Pseudomonas aeruginosa Protein TusC homolog (tusC)

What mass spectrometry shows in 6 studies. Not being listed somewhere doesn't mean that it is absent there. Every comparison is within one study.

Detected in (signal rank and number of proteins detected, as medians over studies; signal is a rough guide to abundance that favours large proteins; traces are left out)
  cultured cells: no. 1900 of 3400 (6 studies, 1700 to 2500)

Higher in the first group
  oxaborole-resistant mutant 5 vs wild type [Pseudomonas aeruginosa cultured in LB medium to early stationary phase]: 1.8× (n=4)
  oxaborole-resistant mutant 11 vs wild type [Pseudomonas aeruginosa cultured in LB medium to early stationary phase]: 1.6× (n=4)
  10 µM D3 vs DMSO [Pseudomonas aeruginosa PAO1 cells]: 1.7× (n=4)